Whole-cell proteome of the human gut archaeon Methanobrevibacter intestini (rows 1–330 of 992)

Methanobrevibacter intestini is a human gut methanogen closely related to M. smithii. It was isolated from stool and grown anaerobically in pure culture. The cells were sonicated and cleared of debris by low-speed centrifugation. Proteins were identified against Methanobrevibacter reference proteomes and a gut archaeal genome catalogue, so many identifiers come from M. smithii or from metagenome-assembled genomes.

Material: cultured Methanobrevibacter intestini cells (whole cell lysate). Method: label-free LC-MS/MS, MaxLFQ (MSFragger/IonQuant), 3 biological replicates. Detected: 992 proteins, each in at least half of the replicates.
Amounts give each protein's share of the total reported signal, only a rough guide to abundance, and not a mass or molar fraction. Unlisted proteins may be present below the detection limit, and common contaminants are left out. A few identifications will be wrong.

Histone (BK798_06205): 9.5%; Methyl-coenzyme M reductase subunit gamma (Msm_1016): 4.4%; Methyl-coenzyme M reductase subunit beta (mcrB): 4.2%; Methyl-coenzyme M reductase I subunit gamma (GUT_GENOME067904_01075): 3.6%; Methyl-coenzyme M reductase subunit alpha (mcrA): 3.5%; FO synthase subunit 2 (GUT_GENOME186805_01557): 3.3%; 5-amino-6-(D-ribitylamino)uracil--L-tyrosine 4-hydroxyphenyl transferase (cofH): 3.1%; Histone (BK798_03165): 3%; Elongation factor 1-alpha (GUT_GENOME172482_00206): 2.3%; Rubrerythrin family protein (BK798_00065): 1.6%; Histone (BK798_08485): 1.3%; 5,10-methenyltetrahydromethanopterin hydrogenase (hmd): 1.1%; 5,10-methylenetetrahydromethanopterin reductase (mer): 1%; Coenzyme F420 hydrogenase subunit alpha (BK798_07775): 0.86%; N5-methyl-tetrahydromethanopterin:coenzyme M methyltransferase, subunit H, MtrH (Msm_1007): 0.75%; 5,10-methylenetetrahydromethanopterin reductase (GUT_GENOME236978_00046): 0.68%; hypothetical protein (GUT_GENOME203551_01149): 0.67%; Desulfoferrodoxin (Dfx) (Msm_0262): 0.65%; hypothetical protein (GUT_GENOME048728_00962): 0.61%; MBL fold metallo-hydrolase (BK798_00070): 0.59%; Methyl viologen-reducing hydrogenase, alpha subunit, MvhA (Msm_0999): 0.58%; hypothetical protein (GUT_GENOME160484_00678): 0.57%; Translation initiation factor 5A (eIF5A): 0.56%; hypothetical protein (GUT_GENOME262640_00324): 0.54%; Adenine nucleotide alpha hydrolase (BK798_06555): 0.51%; Large ribosomal subunit protein eL20 (rpl18a): 0.49%; Methenyltetrahydromethanopterin cyclohydrolase (mch): 0.47%; formylmethanofuran dehydrogenase (BN522_01668): 0.44%.
Small ribosomal subunit protein eS24 (rps24e): 0.43%; Universal stress protein (GUT_GENOME043902_01341): 0.43%; F420-dependent methylenetetrahydromethanopterin dehydrogenase (mtd): 0.42%; Hydroxymethylglutaryl-CoA synthase (Msm_1561): 0.41%; CoB--CoM heterodisulfide reductase iron-sulfur subunit A (BK798_00020): 0.4%; DNA/RNA-binding protein Alba (albA): 0.37%; Methyl-viologen-reducing hydrogenase subunit delta (BK798_07155): 0.36%; Formylmethanofuran dehydrogenase subunit A (BK798_00365): 0.36%; Elongation factor 2 (fusA): 0.36%; Bifunctional enzyme Fae/Hps (fae-hps): 0.33%; 5-formaminoimidazole-4-carboxamide-1-(beta)-D-ribofuranosyl 5'-monophosphate synthetase (purP): 0.32%; Coenzyme F420 hydrogenase subunit beta (BK798_07760): 0.31%; Formylmethanofuran dehydrogenase (BK798_00355): 0.31%; Methyl-coenzyme M reductase subunit gamma (mcrG): 0.3%, detected in 2 of 3; Methyltransferase (BK798_04110): 0.29%; Large ribosomal subunit protein uL29 (rpl29): 0.29%; Proteasome subunit alpha (psmA): 0.29%; Chaperone protein DnaK (dnaK): 0.28%; Thermosome subunit (BK798_06105): 0.28%; Ketol-acid reductoisomerase (NADP(+)) (ilvC): 0.28%; Small ribosomal subunit protein eS19 (rps19e): 0.28%; Small ribosomal subunit protein eS6 (rps6e): 0.27%; 50S ribosomal protein L18e (GUT_GENOME118556_01243): 0.27%; phosphoserine phosphatase (Msm_0719): 0.26%; Elongation factor 1-alpha (tuf): 0.26%; Small ribosomal subunit protein uS2 (rps2): 0.26%; Acetate--CoA ligase (GUT_GENOME160450_01184): 0.26%; 50S ribosomal protein L23 (GUT_GENOME012603_00764): 0.25%.
D-3-phosphoglycerate dehydrogenase (BK798_01790): 0.25%; Uncharacterized protein (BK798_05815): 0.25%; hypothetical protein (GUT_GENOME021825_00876): 0.25%; Acetyl-CoA acetyltransferase (BK798_04980): 0.25%; Polyferredoxin protein MvhB (GUT_GENOME161291_00091): 0.24%; Small ribosomal subunit protein uS15 (rps15): 0.24%; CoB--CoM heterodisulfide reductase subunit C (BK798_05960): 0.23%; Putative snRNP Sm-like protein (BK798_03315): 0.23%; 50S ribosomal protein L18 (GUT_GENOME012788_01313): 0.22%; Small ribosomal subunit protein uS13 (rps13): 0.22%; Small ribosomal subunit protein uS5 (rps5): 0.22%; Glutamine synthetase (BK798_00390): 0.21%; Uncharacterized protein (BK798_04975): 0.21%; Methyl coenzyme M reductase system, component A2 (atwA): 0.21%; Large ribosomal subunit protein uL3 (rpl3): 0.21%; Nucleoside diphosphate kinase (ndk): 0.21%; A-type ATP synthase subunit A (atpA): 0.2%; CBS domain-containing protein (BK798_07420): 0.2%; Sulfolactate dehydrogenase (BK798_07350): 0.2%; Small ribosomal subunit protein uS3 (rps3): 0.2%; Small ribosomal subunit protein eS17 (rps17e): 0.2%; LL-diaminopimelate aminotransferase (dapL): 0.2%; Cell division protein FtsZ (ftsZ): 0.2%; 50S ribosomal protein L2 (GUT_GENOME041810_01024): 0.19%; Diaminopimelate decarboxylase (GUT_GENOME164077_00757): 0.19%; Large ribosomal subunit protein uL5 (rpl5): 0.19%; Digeranylgeranylglycerophospholipid reductase (Msm_1701): 0.19%; Argininosuccinate synthase (GUT_GENOME161705_00701): 0.18%.
Inosine-5'-monophosphate dehydrogenase (guaB): 0.18%; DNA polymerase sliding clamp (pcn): 0.18%; acetate--CoA ligase (ADP-forming) (BK798_05385): 0.18%; Formylmethanofuran--tetrahydromethanopterin formyltransferase (ftr): 0.18%; hypothetical protein (GUT_GENOME218725_01323): 0.18%; hypothetical protein (GUT_GENOME159990_00964): 0.18%; Peptidase M42 (BK798_03500): 0.17%; hypothetical protein (GUT_GENOME267649_00337): 0.17%; 50S ribosomal protein L21e (GUT_GENOME001950_00487): 0.17%; Putative 3-isopropylmalate dehydrogenase (METSMIALI_01240): 0.17%; Uncharacterized protein (BK798_02030): 0.17%; Adenylosuccinate synthetase (purA): 0.17%; TATA-box-binding protein (tbp): 0.17%; hypothetical protein (GUT_GENOME192598_00565): 0.17%; Universal stress protein UspA (BK798_01685): 0.17%; 3-hydroxyacyl-CoA dehydrogenase, FadB (Msm_0965): 0.16%; Small ribosomal subunit protein eS8 (rps8e): 0.16%; Aminotransferase (BK798_00665): 0.16%; Small ribosomal subunit protein eS1 (rps3ae): 0.16%; Carbonic anhydrase (BK798_08290): 0.16%; 50S ribosomal protein L31e (GUT_GENOME006755_00134): 0.16%; Phosphoenolpyruvate synthase (Msm_0988): 0.16%; 30S ribosomal protein S4 (GUT_GENOME161705_00861): 0.15%; Large ribosomal subunit protein uL15 (rpl15): 0.15%; Serine hydroxymethyltransferase (glyA): 0.14%; Small ribosomal subunit protein uS10 (rps10): 0.14%; Transcriptional regulator (BK798_02925): 0.14%; Large ribosomal subunit protein uL13 (rpl13): 0.14%.
Adenylosuccinate lyase (BK798_07925): 0.14%; hypothetical protein (GUT_GENOME115814_01046): 0.14%; 2-amino-3,7-dideoxy-D-threo-hept-6-ulosonate synthase (aroA'): 0.14%; Putative branched-chain-amino-acid aminotransferase (GUT_GENOME196478_00847): 0.14%; Glyceraldehyde-3-phosphate dehydrogenase (GUT_GENOME048380_00672): 0.14%; GMP synthase [glutamine-hydrolyzing] subunit B (guaAB): 0.14%; TIGR00375 family protein (BK798_07810): 0.14%; A-type ATP synthase subunit B (atpB): 0.13%; hypothetical protein (GUT_GENOME160450_00972): 0.13%; Large ribosomal subunit protein uL4 (rpl4): 0.13%; Signal recognition particle receptor FtsY (ftsY): 0.13%; Peptidyl-prolyl cis-trans isomerase (BK798_06780): 0.13%; putative protein (GUT_GENOME090920_00732): 0.13%; S-adenosylmethionine synthase (mat): 0.13%; Glutamate dehydrogenase (Msm_0888): 0.13%; Tetrahydromethanopterin S-methyltransferase subunit A (mtrA): 0.13%; hypothetical protein (GUT_GENOME160586_00690): 0.13%; dTDP-glucose 4,6-dehydratase (BK798_08735): 0.13%; Molybdenum cofactor biosynthesis-related protein, MoaA (Msm_0849): 0.13%; Large ribosomal subunit protein uL30 (rpl30): 0.12%; ATP-dependent helicase/deoxyribonuclease subunit B (GUT_GENOME052135_00307): 0.12%; pyruvate synthase (BK798_01265): 0.12%; Photosynthetic reaction centre cytoplasmic domain containing protein (Msm_0841): 0.12%; 50S ribosomal protein L14e (GUT_GENOME006755_01474): 0.12%; Threonine--tRNA ligase (thrS): 0.12%; Cell shape-determining protein MreB (mreB): 0.12%; 5,10-methenyltetrahydromethanopterin hydrogenase cofactor biosynthesis protein HmdC (BK798_01195): 0.12%; Uncharacterized protein (BN522_00914): 0.12%.
V-type proton ATPase subunit E (GUT_GENOME172482_00990): 0.12%; 3-isopropylmalate dehydratase small subunit (leuD): 0.12%; hypothetical protein (GUT_GENOME283261_00878): 0.11%; Arginine--tRNA ligase (GUT_GENOME013047_00499): 0.11%; F420-dependent NADP oxidoreductase, fno (Msm_0049): 0.11%; hypothetical protein (GUT_GENOME020722_01275): 0.11%; Thermosome subunit (GUT_GENOME159774_01465): 0.11%; hypothetical protein (GUT_GENOME238390_00042): 0.11%; Putative ribosomal protein L7Ae-like protein (GUT_GENOME060185_00472): 0.11%; UTP--glucose-1-phosphate uridylyltransferase (galU): 0.11%; ATPase (BK798_00845): 0.11%; Fructose-1,6-bisphosphate aldolase/phosphatase (fbp): 0.11%; hypothetical protein (GUT_GENOME143260_00007): 0.11%; hypothetical protein (GUT_GENOME030862_01483): 0.11%; 50S ribosomal protein L19e (GUT_GENOME193229_00538): 0.11%; Large ribosomal subunit protein uL6 (rpl6): 0.1%; Protein GrpE (GUT_GENOME160229_00068): 0.1%; Metallo-beta-lactamase domain protein (METSMIF1_03585): 0.1%; Anaerobic nitric oxide reductase flavorubredoxin (GUT_GENOME103380_01502): 0.1%; DUF169 domain-containing protein (Msm_0115): 0.1%; Small ribosomal subunit protein eS4 (rps4e): 0.1%; 30S ribosomal protein S9 (GUT_GENOME211208_00513): 0.1%; Branched-chain-amino-acid aminotransferase (ilvE): 0.099%; Pyruvate:ferredoxin oxidoreductase, alpha subunit, PorA (Msm_0559): 0.097%; Pyruvate synthase (BK798_01260): 0.096%; Inosine-5-monophosphate dehydrogenase (BK798_01690): 0.095%; hypothetical protein (GUT_GENOME132204_00293): 0.094%; Threonine synthase (Msm_0214): 0.093%.
deoxyribose-phosphate aldolase (BK798_06190): 0.093%; Putative 3-isopropylmalate dehydrogenase (METSMIF1_02489): 0.092%; GTP cyclohydrolase MptA (mptA): 0.092%; Large ribosomal subunit protein uL10 (rpl10): 0.091%; Acyltransferase (BK798_00245): 0.091%; Large ribosomal subunit protein uL14 (rpl14): 0.09%; Small ribosomal subunit protein uS7 (rps7): 0.09%; Succinate--CoA ligase (sucD): 0.09%; 2-ketoisovalerate ferredoxin oxidoreductase (BK798_01250): 0.09%; hypothetical protein (GUT_GENOME206112_00700): 0.089%; Replication protein A (BK798_00005): 0.089%; Methionine--tRNA ligase (metG): 0.088%; DNA-directed RNA polymerase subunit Rpo7 (rpo7): 0.088%; hypothetical protein (GUT_GENOME143258_01211): 0.088%; Tryptophan synthase beta chain (trpB): 0.088%; Glucosamine:fructose-6-phosphate aminotransferase (Isomerizing), AgaS (Msm_0872): 0.087%; hypothetical protein (GUT_GENOME190363_00186): 0.087%; Aspartate--tRNA(Asp/Asn) ligase (aspS): 0.086%; Aspartyl/glutamyl-tRNA(Asn/Gln) amidotransferase subunit B (GUT_GENOME163126_00086): 0.086%; CBS domain-containing protein (BK798_02550): 0.086%; Phosphoribosylamine--glycine ligase (purD): 0.086%; Phosphoribosylformylglycinamidine synthase subunit PurL (purL): 0.086%; hypothetical protein (GUT_GENOME069926_01031): 0.086%; Aspartate aminotransferase (BK798_01005): 0.085%; Large ribosomal subunit protein uL1 (rpl1): 0.085%; Amino acid regulator (Msm_0388): 0.084%; Inositol-3-phosphate synthase (BK798_06825): 0.083%; Large ribosomal subunit protein eL15 (rpl15e): 0.083%.
2-oxoisovalerate ferredoxin oxidoreductase, beta subunit (Msm_0333): 0.083%; DNA-directed RNA polymerase (BK798_06660): 0.083%; Pyruvate carboxylase subunit A (GUT_GENOME047914_00279): 0.082%; NADPH-dependent F420 reductase (BK798_03905): 0.082%; DNA-directed RNA polymerase subunit beta (BK798_06655): 0.081%; DNA-directed RNA polymerase subunit Rpo1N (rpo1N): 0.08%; hypothetical protein (GUT_GENOME065556_00387): 0.08%; 50S ribosomal protein L30e (GUT_GENOME163187_00703): 0.079%; L-fuculose phosphate aldolase (METSMIALI_01211): 0.079%; Ferredoxin (BK798_01245): 0.079%; Aminotransferase DegT (BK798_07300): 0.079%; tRNA-splicing ligase RtcB (GUT_GENOME061502_00348): 0.079%; Tetrahydromethanopterin S-methyltransferase subunit F (mtrF): 0.078%; Uncharacterized protein (Msm_1456): 0.077%; Quinolinate synthase (nadA): 0.077%; ABC transporter ATP-binding protein (BK798_07165): 0.076%; Large ribosomal subunit protein uL11 (rpl11): 0.076%; Potassium channel protein (BK798_08555): 0.076%; Methyl-coenzyme M reductase operon protein D (BK798_07240): 0.075%; putative protein (GUT_GENOME126972_00264): 0.075%; Elongation factor 1-beta (ef1b): 0.075%; Biotin--[acetyl-CoA-carboxylase] ligase (BK798_05805): 0.075%; Cupin (BK798_05495): 0.075%; Ribosome assembly protein YhbY (BK798_00490): 0.075%; hypothetical protein (GUT_GENOME047646_00987): 0.074%; ATPase BadF/BadG/BcrA/BcrD type domain-containing protein (BK798_06025): 0.074%; A-type ATP synthase subunit C (atpC): 0.074%; Translation initiation factor 2 subunit beta (eif2b): 0.074%.
Leucine--tRNA ligase (leuS): 0.073%; Ferritin (BK798_04560): 0.073%; Enolase (eno): 0.072%; DNA-directed RNA polymerase subunit Rpo3 (rpo3): 0.072%; Inorganic pyrophosphatase (ppa): 0.072%; Sugar kinase, ribokinase/pfkB superfamily (Msm_1389): 0.071%; hypothetical protein (GUT_GENOME196478_00647): 0.071%; Pyridoxal 5'-phosphate synthase subunit PdxS (pdxS): 0.071%; Small ribosomal subunit protein uS17 (rps17): 0.071%; Predicted DNA-binding protein (Msm_1295): 0.07%; hypothetical protein (GUT_GENOME001966_00517): 0.07%; NAD(P)H-dependent FMN reductase (Multimeric flavodoxin) (Msm_0267): 0.07%; Peptide/nickel ABC transporter, solute-binding component (Msm_0300): 0.07%; Nitroreductase, NADH oxidase/flavin reductase family (Msm_1293): 0.07%; SsDNA-binding protein (Msm_1332): 0.069%, detected in 2 of 3; DNA-directed RNA polymerase subunit Rpo1C (rpo1C): 0.069%; Putative methylthioribose-1-phosphate isomerase (Msm_0804): 0.069%; Amidophosphoribosyltransferase (GUT_GENOME062449_01250): 0.069%; Large ribosomal subunit protein uL24 (rpl24): 0.069%; 4-hydroxy-tetrahydrodipicolinate reductase (dapB): 0.069%; putative hydrogenase maturation factor HypB (GUT_GENOME253399_00658): 0.068%; Acetyl-CoA synthetase (BK798_02425): 0.067%; Thioredoxin-disulfide reductase (BK798_02385): 0.067%; Tetrahydromethanopterin S-methyltransferase subunit E (mtrE): 0.067%; UDP-N-acetylglucosamine 3-dehydrogenase (GUT_GENOME029369_01520): 0.066%; dTDP-4-dehydrorhamnose 3,5-epimerase (BK798_08730): 0.066%; Ribose-phosphate pyrophosphokinase (prs): 0.066%; 3-dehydroquinate synthase (GUT_GENOME048694_01142): 0.066%.
Glutamate synthase (BK798_04005): 0.066%; Uncharacterized protein (BK798_02370): 0.065%; Uncharacterized protein (Msm_0180): 0.065%; SAM-dependent methyltransferase, UbiE family (Msm_1558): 0.065%; Ubiquinone/menaquinone biosynthesis C-methyltransferase UbiE (GUT_GENOME160333_00550): 0.065%; Carbamoyl phosphate synthase large chain (carB): 0.065%; Imidazole glycerol phosphate synthase subunit HisF (hisF): 0.064%; DNA repair and recombination protein RadA (radA): 0.064%; hypothetical protein (GUT_GENOME135685_01414): 0.064%; homoserine dehydrogenase (BK798_03395): 0.064%; Nucleic acid-binding domain protein (METSMIALI_01275): 0.063%; Phosphoribosylaminoimidazole-succinocarboxamide synthase (purC): 0.063%; N-acetyl-gamma-glutamyl-phosphate reductase (argC): 0.063%; Predicted calcineurin-like phosphoesterase (Msm_0792): 0.061%; Exosome complex component Rrp41 (GUT_GENOME258407_01600): 0.061%; Alanine--tRNA ligase (alaS): 0.061%; Adenosylhomocysteinase (GUT_GENOME163212_00151): 0.06%; GTP cyclohydrolase III (gch3): 0.06%; Putative nickel-responsive regulator (BK798_02260): 0.06%; Multidrug ABC transporter ATP-binding protein (BK798_01085): 0.06%; Formylmethanofuran dehydrogenase subunit E, metal-binding (Msm_1489): 0.06%; CoB--CoM heterodisulfide reductase subunit B (GUT_GENOME061699_00613): 0.06%; Phosphoglucosamine mutase (BK798_00815): 0.059%; Methyltransferase (BK798_05185): 0.059%; Phenylacetate--CoA ligase (BK798_02135): 0.059%; AsnC family transcriptional regulator (BK798_07310): 0.059%; hypothetical protein (GUT_GENOME047914_00774): 0.059%; hypothetical protein (GUT_GENOME134705_01572): 0.058%.
Predicted dTDP-D-glucose 4,6-dehydratase (Msm_1535): 0.058%; Acetylornithine aminotransferase (argD): 0.058%; Cysteine--tRNA ligase (cysS): 0.058%; 3D-(3,5/4)-trihydroxycyclohexane-1,2-dione hydrolase (GUT_GENOME159774_01192): 0.058%; Carboxymuconolactone decarboxylase-like domain-containing protein (BK798_02695): 0.058%; GMP synthase [glutamine-hydrolyzing] subunit A (guaAA): 0.057%; Transcriptional regulator (BK798_05250): 0.057%; Orotate phosphoribosyltransferase (pyrE): 0.057%; Carbamoyl-phosphate synthase small chain (carA): 0.057%; 2-succinylbenzoate--CoA ligase (GUT_GENOME190363_01643): 0.057%; CR-type domain-containing protein (BK798_02905): 0.057%; Uncharacterized protein (BK798_03270): 0.056%; DUF366 domain-containing protein (BK798_07435): 0.056%; Isoleucine--tRNA ligase (ileS): 0.056%; hypothetical protein (GUT_GENOME014892_00134): 0.056%; Phosphosulfolactate synthase (comA): 0.056%; hypothetical protein (GUT_GENOME174811_00715): 0.056%; Lysine--tRNA ligase (lysS): 0.055%; Dihydroxy-acid dehydratase (ilvD): 0.054%; Transcription initiation factor IIB (tfb): 0.054%; Ribose-5-phosphate isomerase A (rpiA): 0.054%; Ribosome maturation protein SDO1 (GUT_GENOME191129_00407): 0.054%; tRNA pseudouridine synthase Pus10 (pus10): 0.053%; Tetrahydromethanopterin S-methyltransferase subunit G (mtrG): 0.053%; Aldo/keto reductase (BK798_00400): 0.053%; IMP cyclohydrolase (purO): 0.052%; F420-nonreducing hydrogenase (BK798_07150): 0.052%; Translation initiation factor 2 subunit alpha (GUT_GENOME197537_00891): 0.052%.
NH(3)-dependent NAD(+) synthetase (GUT_GENOME064905_00434): 0.052%; Fumarate reductase/succinate dehydrogenase flavoprotein, TfrA (Msm_1258): 0.052%; hypothetical protein (GUT_GENOME048336_01189): 0.052%; Polymorphic outer membrane protein repeat (3 repeats) (METSMIALI_00321): 0.052%; Cyclic 2,3-diphosphoglycerate synthetase (GUT_GENOME118556_01032): 0.051%; 2-oxoglutarate synthase subunit alpha (BK798_06765): 0.051%; Proline--tRNA ligase (proS): 0.051%; Multifunctional fusion protein (msrA): 0.051%; Ferredoxin (BK798_07140): 0.05%; Tyrosine--tRNA ligase (GUT_GENOME196730_00219): 0.05%; Adenylate kinase (GUT_GENOME002944_00946): 0.05%; Aspartokinase (BK798_06135): 0.05%; Argininosuccinate lyase (argH): 0.05%; glycine--tRNA ligase (Msm_0403): 0.05%; Formylmethanofuran:tetrahydromethanopterin formyltransferase, FtrC (Msm_0308): 0.049%; Ornithine carbamoyltransferase, catabolic (GUT_GENOME064657_01439): 0.049%; UPF0288 protein Msm_0813 (Msm_0813): 0.049%; Galactowaldenase (BK798_04605): 0.049%; CTP synthase (pyrG): 0.049%; Uridylate kinase (pyrH): 0.049%; Histidinol dehydrogenase (hisD): 0.049%; hypothetical protein (GUT_GENOME252780_01763): 0.048%.

An archaeal histone tops the list. It is followed by methyl-coenzyme M reductase subunits and by enzymes of coenzyme F420 synthesis (FO synthase subunit 2 and CofH), consistent with a cell geared to methane production from hydrogen and carbon dioxide.